## Proteome of cerebral microvessels isolated from mouse brain (1 to 287 of 2298)

Small blood vessels were isolated from mouse brains to study the proteins of the blood-brain barrier, whose endothelial cells are sealed by tight junctions and wrapped by basement membrane, pericytes and astrocyte endfeet. The mice had been given PBS or extracellular vesicles from human MDA-MB-231 breast cancer cells, either the parental line or a brain-seeking subline. Vesicles from the brain-seeking subline are thought to prime the brain for metastasis. All treatment groups are combined here to describe the material as a whole.

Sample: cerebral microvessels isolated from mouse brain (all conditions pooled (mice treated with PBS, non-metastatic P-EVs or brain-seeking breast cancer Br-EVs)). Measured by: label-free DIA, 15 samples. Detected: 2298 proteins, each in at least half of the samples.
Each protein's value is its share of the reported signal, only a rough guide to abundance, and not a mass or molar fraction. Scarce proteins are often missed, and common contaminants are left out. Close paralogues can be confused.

| Gene | Protein id | Abundance (%) | Detected in |
| --- | --- | --- | --- |
| H4c1 | P62806 | 7.7 | 15/15 |
| Hbb-b2 | P02089 | 6 | 15/15 |
| Actb/Actg1 | P60710 | 3.9 | 15/15 |
| H2az1/H2az2 | P0C0S6 | 3.8 | 15/15 |
| H2bc14/H2bc9/H2bc18/… | P10854 | 3.5 | 15/15 |
| Hba-a1 | Q91VB8 | 1.7 | 15/15 |
| Slc2a1 | P17809 | 1.5 | 15/15 |
| Hbb-b1 | P02088 | 0.84 | 15/15 |
| Sptbn1 | Q62261 | 0.75 | 15/15 |
| Acta2 | P62737 | 0.56 | 15/15 |
| Mbp | P04370 | 0.55 | 15/15 |
| Atp5f1b | P56480 | 0.47 | 15/15 |
| Vim | P20152 | 0.43 | 15/15 |
| Sptan1 | P16546 | 0.43 | 15/15 |
| H1-2 | P15864 | 0.41 | 15/15 |
| Apoa1 | Q00623 | 0.34 | 15/15 |
| Lmna | P48678 | 0.34 | 15/15 |
| Slc25a5 | P51881 | 0.3 | 15/15 |
| Cltc | Q68FD5 | 0.3 | 15/15 |
| Hnrnpa2b1 | O88569 | 0.29 | 15/15 |
| Myl6 | Q60605 | 0.28 | 15/15 |
| Slc25a4 | P48962 | 0.26 | 15/15 |
| Sod1 | P08228 | 0.26 | 15/15 |
| Myh9 | Q8VDD5 | 0.25 | 15/15 |
| Ide | Q9JHR7 | 0.24 | 15/15 |
| Slc1a2 | P43006 | 0.24 | 15/15 |
| Hspg2 | Q05793 | 0.24 | 15/15 |
| Atp1a2 | Q6PIE5 | 0.23 | 15/15 |
| Mdh2 | P08249 | 0.23 | 15/15 |
| Gfap | P03995 | 0.23 | 15/15 |
| Slc3a2 | P10852 | 0.21 | 15/15 |
| Gpd2 | Q64521 | 0.21 | 15/15 |
| Anpep | P97449 | 0.2 | 15/15 |
| Hspa8 | P63017 | 0.2 | 15/15 |
| Tuba1a | P68369 | 0.2 | 15/15 |
| Abcb1a | P21447 | 0.19 | 15/15 |
| Glud1 | P26443 | 0.19 | 15/15 |
| Cav1 | P49817 | 0.19 | 15/15 |
| Tuba4a | P68368 | 0.19 | 15/15 |
| Tpm2 | P58774 | 0.18 | 15/15 |
| Gna13 | P27601 | 0.18 | 15/15 |
| Gnai2 | P08752 | 0.18 | 15/15 |
| Actn4 | P57780 | 0.17 | 15/15 |
| Aqp4 | P55088 | 0.17 | 15/15 |
| Lmnb1 | P14733 | 0.17 | 15/15 |
| Calr | P14211 | 0.16 | 15/15 |
| Vwa1 | Q8R2Z5 | 0.16 | 15/15 |
| Lamb2 | Q61292 | 0.16 | 15/15 |
| Hspe1 | Q64433 | 0.16 | 15/15 |
| Dag1 | Q62165 | 0.16 | 15/15 |
| Col4a2 | P08122 | 0.16 | 15/15 |
| Slc39a8 | Q91W10 | 0.15 | 15/15 |
| Mtco2 | P00405 | 0.15 | 15/15 |
| Hnrnpd | Q60668 | 0.15 | 15/15 |
| Ywhaz | P63101 | 0.15 | 15/15 |
| H2ac21 | Q64522 | 0.15 | 15/15 |
| Nid2 | O88322 | 0.15 | 15/15 |
| Pgrmc1 | O55022 | 0.14 | 15/15 |
| Serpinc1 | P32261 | 0.14 | 15/15 |
| Gnb1 | P62874 | 0.14 | 15/15 |
| Hspd1 | P63038 | 0.13 | 15/15 |
| Ubb/Ubc/Rps27a/… | P0CG49 | 0.13 | 15/15 |
| Vdac1 | Q60932 | 0.13 | 15/15 |
| P4hb | P09103 | 0.13 | 15/15 |
| Cox6c | Q9CPQ1 | 0.13 | 15/15 |
| Macroh2a1 | Q9QZQ8 | 0.13 | 15/15 |
| Lama5 | Q61001 | 0.12 | 15/15 |
| Rap1b | Q99JI6 | 0.12 | 15/15 |
| Hnrnpu | Q8VEK3 | 0.12 | 15/15 |
| Vdac2 | Q60930 | 0.12 | 15/15 |
| Anxa5 | P48036 | 0.12 | 15/15 |
| Atp1b1 | P14094 | 0.12 | 15/15 |
| Tmed10 | Q9D1D4 | 0.12 | 15/15 |
| Cnp | P16330 | 0.11 | 15/15 |
| Tubb2a | Q7TMM9 | 0.11 | 15/15 |
| Agrn | A2ASQ1 | 0.11 | 15/15 |
| Cs | Q9CZU6 | 0.11 | 15/15 |
| Ppia | P17742 | 0.11 | 15/15 |
| Cd81 | P35762 | 0.11 | 15/15 |
| Aldh2 | P47738 | 0.11 | 15/15 |
| Ctnnb1 | Q02248 | 0.11 | 15/15 |
| Atp5f1a | Q03265 | 0.1 | 15/15 |
| Actn1 | Q7TPR4 | 0.1 | 15/15 |
| Slc6a11 | P31650 | 0.1 | 15/15 |
| Nid1 | P10493 | 0.1 | 15/15 |
| Lama2 | Q60675 | 0.097 | 15/15 |
| Ddx39b | Q9Z1N5 | 0.096 | 15/15 |
| Slc4a4 | O88343 | 0.092 | 15/15 |
| Tpm4 | Q6IRU2 | 0.092 | 15/15 |
| Hsp90b1 | P08113 | 0.092 | 15/15 |
| Enpep | P16406 | 0.09 | 15/15 |
| Bsg | P18572 | 0.088 | 15/15 |
| Gsn | P13020 | 0.087 | 15/15 |
| Uqcrq | Q9CQ69 | 0.086 | 15/15 |
| Msn | P26041 | 0.083 | 15/15 |
| Cldn11 | Q60771 | 0.082 | 15/15 |
| Myl9 | Q9CQ19 | 0.082 | 15/15 |
| Nptn | P97300 | 0.082 | 14/15 |
| Eno1 | P17182 | 0.081 | 15/15 |
| Gapdh | P16858 | 0.081 | 15/15 |
| Canx | P35564 | 0.08 | 15/15 |
| Cyb5r3 | Q9DCN2 | 0.079 | 15/15 |
| Cox7a2 | P48771 | 0.079 | 15/15 |
| Ephx1 | Q9D379 | 0.078 | 15/15 |
| H1-0 | P10922 | 0.078 | 15/15 |
| Prdx2 | Q61171 | 0.075 | 15/15 |
| Atp1a1 | Q8VDN2 | 0.074 | 15/15 |
| Aco2 | Q99KI0 | 0.074 | 15/15 |
| Hnrnpa3 | Q8BG05 | 0.073 | 15/15 |
| Stxbp1 | O08599 | 0.072 | 15/15 |
| Hspa5 | P20029 | 0.072 | 15/15 |
| Itgb1 | P09055 | 0.072 | 15/15 |
| Rab10 | P61027 | 0.072 | 15/15 |
| Hnrnph1 | O35737 | 0.072 | 15/15 |
| Rhoa | Q9QUI0 | 0.071 | 15/15 |
| Dpysl2 | O08553 | 0.07 | 15/15 |
| Myl12b | Q3THE2 | 0.07 | 15/15 |
| Ace2 | Q8R0I0 | 0.069 | 15/15 |
| Tfrc | Q62351 | 0.069 | 15/15 |
| Atp5pd | Q9DCX2 | 0.069 | 15/15 |
| Syncrip | Q7TMK9 | 0.069 | 15/15 |
| Hadh | Q61425 | 0.068 | 15/15 |
| Banf1 | O54962 | 0.068 | 15/15 |
| Prdx1 | P35700 | 0.066 | 15/15 |
| Atp1a3 | Q6PIC6 | 0.066 | 15/15 |
| Hp1bp3 | Q3TEA8 | 0.065 | 15/15 |
| Lamc1 | P02468 | 0.065 | 15/15 |
| Hspb1 | P14602 | 0.064 | 15/15 |
| Atp2a2 | O55143 | 0.063 | 15/15 |
| Tln1 | P26039 | 0.062 | 15/15 |
| Cyb5a | P56395 | 0.061 | 15/15 |
| Fgg | Q8VCM7 | 0.061 | 15/15 |
| Lmnb2 | P21619 | 0.061 | 15/15 |
| Tf | Q921I1 | 0.06 | 15/15 |
| Srsf7 | Q8BL97 | 0.06 | 15/15 |
| Flnb | Q80X90 | 0.06 | 15/15 |
| Dhx9 | O70133 | 0.059 | 15/15 |
| Pkm | P52480 | 0.059 | 15/15 |
| Slc25a3 | Q8VEM8 | 0.059 | 15/15 |
| Basp1 | Q91XV3 | 0.058 | 15/15 |
| Ckb | Q04447 | 0.058 | 15/15 |
| Uqcrb | Q9D855 | 0.058 | 15/15 |
| Flna | Q8BTM8 | 0.058 | 15/15 |
| Acin1 | Q9JIX8 | 0.058 | 15/15 |
| Ca4 | Q64444 | 0.057 | 15/15 |
| Hnrnpa1 | P49312 | 0.057 | 15/15 |
| Tmpo | Q61033 | 0.056 | 15/15 |
| Rab5c | P35278 | 0.056 | 15/15 |
| H2bc26/H2bu2 | Q8CGP0 | 0.055 | 15/15 |
| Cavin1 | O54724 | 0.054 | 15/15 |
| Slc16a1 | P53986 | 0.054 | 15/15 |
| Ndufa13 | Q9ERS2 | 0.054 | 15/15 |
| Ca2 | P00920 | 0.053 | 15/15 |
| Atp2b1 | G5E829 | 0.053 | 15/15 |
| Actbl2 | Q8BFZ3 | 0.053 | 15/15 |
| Prkcb | P68404 | 0.053 | 15/15 |
| Rpn1 | Q91YQ5 | 0.053 | 15/15 |
| Ddx5 | Q61656 | 0.053 | 15/15 |
| Ap2m1 | P84091 | 0.052 | 15/15 |
| Atp5f1c | Q91VR2 | 0.052 | 15/15 |
| Col1a1 | P11087 | 0.052 | 15/15 |
| Snta1 | Q61234 | 0.052 | 15/15 |
| Itga1 | Q3V3R4 | 0.052 | 15/15 |
| Dhrs7 | Q9CXR1 | 0.051 | 15/15 |
| Pdia3 | P27773 | 0.049 | 15/15 |
| Ybx1 | P62960 | 0.049 | 15/15 |
| Tubb5 | P99024 | 0.049 | 15/15 |
| Vcl | Q64727 | 0.048 | 15/15 |
| Ssr1 | Q9CY50 | 0.048 | 15/15 |
| Maoa | Q64133 | 0.048 | 15/15 |
| Eftud2 | O08810 | 0.047 | 15/15 |
| Lama4 | P97927 | 0.047 | 15/15 |
| Ahnak | E9Q616 | 0.047 | 15/15 |
| Ap2b1 | Q9DBG3 | 0.047 | 15/15 |
| Rpl21 | O09167 | 0.047 | 15/15 |
| Esyt2 | Q3TZZ7 | 0.047 | 15/15 |
| Hnrnpc | Q9Z204 | 0.046 | 15/15 |
| Lamb1 | P02469 | 0.046 | 15/15 |
| Dlst | Q9D2G2 | 0.046 | 15/15 |
| Dmd | P11531 | 0.046 | 15/15 |
| Slc4a1 | P04919 | 0.046 | 15/15 |
| Itga6 | Q61739 | 0.045 | 15/15 |
| Ap2s1 | P62743 | 0.045 | 15/15 |
| Hk1 | P17710 | 0.045 | 15/15 |
| Atp5mg | Q9CPQ8 | 0.045 | 15/15 |
| Ndufs1 | Q91VD9 | 0.045 | 15/15 |
| Glul | P15105 | 0.045 | 15/15 |
| Gpi | P06745 | 0.045 | 15/15 |
| Nefl | P08551 | 0.044 | 15/15 |
| Idh3a | Q9D6R2 | 0.044 | 15/15 |
| Hnrnpr | Q8VHM5 | 0.044 | 15/15 |
| Hnrnpul2 | Q00PI9 | 0.043 | 15/15 |
| Hadhb | Q99JY0 | 0.043 | 15/15 |
| Gpm6a | P35802 | 0.042 | 15/15 |
| Cox4i1 | P19783 | 0.042 | 15/15 |
| Tpi1 | P17751 | 0.042 | 15/15 |
| Hnrnpl | Q8R081 | 0.042 | 15/15 |
| Vwf | Q8CIZ8 | 0.042 | 14/15 |
| Myef2 | Q8C854 | 0.041 | 15/15 |
| Ywhae | P62259 | 0.041 | 15/15 |
| Rplp2 | P99027 | 0.041 | 15/15 |
| Eef1a1 | P10126 | 0.041 | 15/15 |
| Vdac3 | Q60931 | 0.041 | 15/15 |
| Gpx1 | P11352 | 0.041 | 15/15 |
| Serpinh1 | P19324 | 0.04 | 15/15 |
| Pdha1 | P35486 | 0.04 | 15/15 |
| Lsm8 | Q6ZWM4 | 0.04 | 15/15 |
| Cd151 | O35566 | 0.04 | 15/15 |
| Hnrnpab | Q99020 | 0.039 | 15/15 |
| Esyt1 | Q3U7R1 | 0.039 | 15/15 |
| Sfxn3 | Q91V61 | 0.039 | 15/15 |
| Slc38a3 | Q9DCP2 | 0.039 | 15/15 |
| Srsf1 | Q6PDM2 | 0.039 | 15/15 |
| Ndufa4 | Q62425 | 0.039 | 15/15 |
| Gstm1 | P10649 | 0.039 | 15/15 |
| Sorbs1 | Q62417 | 0.039 | 15/15 |
| Fn1 | P11276 | 0.038 | 15/15 |
| Ggt1 | Q60928 | 0.038 | 15/15 |
| Btbd17 | Q9DB72 | 0.038 | 15/15 |
| Vtn | P29788 | 0.038 | 15/15 |
| Vapa | Q9WV55 | 0.038 | 15/15 |
| Rab11b | P46638 | 0.038 | 15/15 |
| Psma6 | Q9QUM9 | 0.038 | 15/15 |
| Prpf8 | Q99PV0 | 0.037 | 15/15 |
| Myh11 | O08638 | 0.037 | 15/15 |
| Phb2 | O35129 | 0.037 | 15/15 |
| Tinagl1 | Q99JR5 | 0.037 | 15/15 |
| Matr3 | Q8K310 | 0.037 | 15/15 |
| Rbmxl1 | Q91VM5 | 0.036 | 15/15 |
| Tubb4a | Q9D6F9 | 0.036 | 15/15 |
| Flnc | Q8VHX6 | 0.036 | 15/15 |
| Ldhb | P16125 | 0.035 | 15/15 |
| Phb1 | P67778 | 0.035 | 15/15 |
| Sf3b2 | Q3UJB0 | 0.035 | 15/15 |
| Eno2 | P17183 | 0.035 | 15/15 |
| Lin7c | O88952 | 0.035 | 15/15 |
| Pabpc1 | P29341 | 0.034 | 15/15 |
| Hip1 | Q8VD75 | 0.034 | 15/15 |
| Bcam | Q9R069 | 0.034 | 15/15 |
| Ctnna1 | P26231 | 0.034 | 15/15 |
| Ncl | P09405 | 0.034 | 15/15 |
| Gnb2 | P62880 | 0.034 | 15/15 |
| Atl3 | Q91YH5 | 0.034 | 15/15 |
| Myh14 | Q6URW6 | 0.034 | 15/15 |
| Prdx3 | P20108 | 0.034 | 15/15 |
| Rpl23a | P62751 | 0.034 | 15/15 |
| Plp1 | P60202 | 0.034 | 15/15 |
| Rap2c | Q8BU31 | 0.034 | 15/15 |
| Pdhb | Q9D051 | 0.033 | 15/15 |
| Slc1a3 | P56564 | 0.033 | 15/15 |
| Ywhaq | P68254 | 0.033 | 15/15 |
| Hnrnpk | P61979 | 0.033 | 15/15 |
| C3 | P01027 | 0.033 | 15/15 |
| Prdx6 | O08709 | 0.033 | 15/15 |
| Psma5 | Q9Z2U1 | 0.033 | 15/15 |
| Rps10 | P63325 | 0.033 | 15/15 |
| Uqcrc1 | Q9CZ13 | 0.033 | 15/15 |
| Calu | O35887 | 0.032 | 15/15 |
| Abcg2 | Q7TMS5 | 0.032 | 15/15 |
| Emc7 | Q9EP72 | 0.032 | 14/15 |
| Eif4a3 | Q91VC3 | 0.032 | 15/15 |
| Ncam1 | P13595 | 0.032 | 15/15 |
| Rbm8a | Q9CWZ3 | 0.032 | 15/15 |
| Col6a1 | Q04857 | 0.032 | 15/15 |
| Anxa3 | O35639 | 0.031 | 15/15 |
| Myo1b | P46735 | 0.031 | 15/15 |
| Abcc4 | E9Q236 | 0.031 | 15/15 |
| Idh2 | P54071 | 0.031 | 15/15 |
| Rps3a | P97351 | 0.031 | 15/15 |
| Snrpb/Snrpn | P27048 | 0.031 | 15/15 |
| Sntb2 | Q61235 | 0.031 | 15/15 |
| Rtn4 | Q99P72 | 0.031 | 15/15 |
| Cat | P24270 | 0.031 | 15/15 |
| Actr3 | Q99JY9 | 0.031 | 15/15 |
| Dld | O08749 | 0.031 | 15/15 |
| Nherf2 | Q9JHL1 | 0.031 | 15/15 |
| Rps9 | Q6ZWN5 | 0.03 | 15/15 |
| Slc25a12 | Q8BH59 | 0.03 | 15/15 |
| Snap25 | P60879 | 0.03 | 15/15 |
| Anxa6 | P14824 | 0.03 | 15/15 |
| Thy1 | P01831 | 0.03 | 15/15 |
| Rtn1 | Q7M6W1 | 0.03 | 15/15 |
| Snrpd3 | P62320 | 0.03 | 15/15 |
| Vamp2 | P63044 | 0.03 | 15/15 |
| Sorbs2 | Q3UTJ2 | 0.03 | 15/15 |
| Ndufs6 | P52503 | 0.03 | 15/15 |
| Maob | Q8BW75 | 0.03 | 15/15 |

Hallmarks of brain endothelium rank high, including the glucose transporter GLUT1 (Slc2a1), the efflux pump Abcb1a and caveolin-1, alongside the pericyte marker aminopeptidase N. Basement membrane proteins (Hspg2, Lamb2) and smooth muscle actin are also prominent. Astrocyte endfoot proteins (Gfap, Aqp4, Slc1a2, Atp1a2), myelin basic protein and the haemoglobins show that the preparation also carries attached glia, myelin and trapped blood.